**Smap1, Small ArfGAP 1, Rattus norvegicus**

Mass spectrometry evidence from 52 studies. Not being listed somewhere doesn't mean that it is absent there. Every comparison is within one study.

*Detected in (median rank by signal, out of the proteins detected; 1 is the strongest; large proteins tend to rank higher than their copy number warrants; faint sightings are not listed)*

• cerebellum molecular layer — #620 of 5100 (1 study)
• cerebellar white matter — #660 of 4900 (1 study)
• medial prefrontal cortex — #770 of 4500 (1 study)
• frontal cortex — #1200 of 5800 (2 studies, 500 to 2000)
• trigeminal ganglion — #1200 of 4800 (1 study)
• medial amygdala — #1200 of 4500 (1 study)
• cortical neurons — #1100 of 3300 (2 studies, 970 to 1300)
• visual cortex — #860 of 1900 (1 study)
• hippocampus — #1300 of 4400 (9 studies, middle half 1200 to 1800)
• INS-1E cells — #1600 of 6300 (2 studies, 1400 to 1800)
• prostate — #1400 of 3900 (1 study)
• brain — #1300 of 3300 (5 studies, 610 to 1600)
• cultured neuronal cells — #1800 of 6300 (1 study)
• submandibular gland — #1700 of 4700 (1 study)
• neocortex — #1500 of 3300 (1 study)
• kidney — #2200 of 7300 (3 studies, 2200 to 2600)
• spinal cord — #2200 of 6700 (2 studies, 1800 to 2500)
• NR8383 cells — #2200 of 6000 (1 study)
• RCS cells — #1700 of 3400 (1 study)
• lung — #2700 of 7600 (2 studies, 2000 to 3300)
• thymus — #2100 of 3800 (1 study)
• testis — #2300 of 4400 (2 studies, 1900 to 2600)
• neurointermediate lobe of pituitary — #2900 of 7000 (1 study)
• liver — #2400 of 4600 (3 studies, 2300 to 4200)
• INS-1 cells — #2600 of 5000 (1 study)
• heart left ventricle — #1900 of 2800 (1 study)
• astrocytes — #2200 of 3700 (1 study)
• cardiomyocytes — #2600 of 4700 (2 studies, 2200 to 2900)
• left atrium — #2800 of 5600 (1 study)
• right atrium — #2900 of 5700 (1 study)
• bone marrow mesenchymal stromal cells — #3300 of 7300 (1 study)
• spermatids — #2500 of 4200 (1 study)
• left ventricle — #2900 of 5400 (1 study)
• right ventricle — #2900 of 5300 (1 study)
• spermatocytes — #2800 of 4300 (1 study)
• PC12 cells — #2700 of 3900 (1 study)
• heart — #3500 of 6400 (3 studies, 2300 to 3800)
• nucleus accumbens — #3400 of 5900 (2 studies, 2300 to 4600)
• Sertoli cells — #3000 of 4400 (1 study)
• primitive heart tube — #4000 of 7100 (1 study)
• kidney tubules — #3800 of 5900 (1 study)
• heart primordium — #4300 of 7200 (1 study)

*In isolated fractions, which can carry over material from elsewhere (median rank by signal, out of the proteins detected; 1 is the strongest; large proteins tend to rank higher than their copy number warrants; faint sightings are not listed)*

• INS-1E cells, cytoplasm — #880 of 6800 (1 study)

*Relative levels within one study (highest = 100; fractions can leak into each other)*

• fractions of INS-1E cells: cytoplasm 100, whole 28, nucleus 4, membranes 3

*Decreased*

• Torin1 vs untreated, Fam134a knockout, in rat RCS chondrosarcoma cells: 1.5× (n=4)

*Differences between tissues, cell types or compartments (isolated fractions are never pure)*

• cytoplasm vs total lysate, in Rattus norvegicus INS-1E cells: 2.3× higher (n=3)
• membrane fraction vs total lysate, in Rattus norvegicus INS-1E cells: 11× lower (n=3)
• nucleus vs total lysate, in Rattus norvegicus INS-1E cells: 6.6× lower (n=3)
• leg muscle vs kidney, in Rattus norvegicus: 1.6× lower (n=4)